## 3-hydroxyisobutyrate dehydrogenase (HIBADH), Macaca mulatta

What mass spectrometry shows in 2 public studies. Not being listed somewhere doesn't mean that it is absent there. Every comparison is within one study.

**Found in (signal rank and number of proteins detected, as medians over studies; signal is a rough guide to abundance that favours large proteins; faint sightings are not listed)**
  adrenal gland | rank 160 of 7100 (1 study)
  kidney | rank 280 of 5900 (1 study)
  liver | rank 500 of 4900 (1 study)
  ovary | rank 530 of 4400 (1 study)
  heart | rank 480 of 3300 (1 study)
  pancreas | rank 690 of 5300 (1 study)
  skeletal muscle | rank 530 of 2000 (1 study)
  hypothalamus | rank 1100 of 6100 (1 study)
  cecum | rank 1200 of 6500 (1 study)
  thymus | rank 1200 of 6800 (1 study)
  duodenum | rank 1200 of 5900 (1 study)
  pituitary gland | rank 1400 of 7200 (1 study)
  femoral artery | rank 1100 of 3500 (1 study)
  uterus | rank 1300 of 4800 (1 study)
  fallopian tube | rank 1500 of 6400 (1 study)
  stomach | rank 1600 of 6600 (1 study)
  hippocampus | rank 1500 of 5800 (1 study)
  thyroid gland | rank 1400 of 5000 (1 study)
  skin of back | rank 1400 of 5300 (1 study)
  primary visual cortex | rank 740 of 1200 (1 study)
  supramarginal gyrus | rank 1700 of 6200 (1 study)
  superior temporal gyrus | rank 1700 of 6000 (1 study)
  lung | rank 1700 of 6200 (1 study)
  ileocecum | rank 1600 of 5300 (1 study)
  aortic arch | rank 1600 of 4800 (1 study)
  entorhinal cortex | rank 860 of 1300 (1 study)
  carotid artery | rank 1700 of 4500 (1 study)
  spleen | rank 2200 of 6400 (1 study)
  facial skin | rank 1900 of 3400 (1 study)
  frontal pole | rank 2600 of 6000 (1 study)
  femoral vein | rank 2300 of 3300 (1 study)

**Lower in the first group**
  ovary of female rhesus macaques | elderly (23-27 years) vs juvenile (3 years) | 2.9-fold (n=4)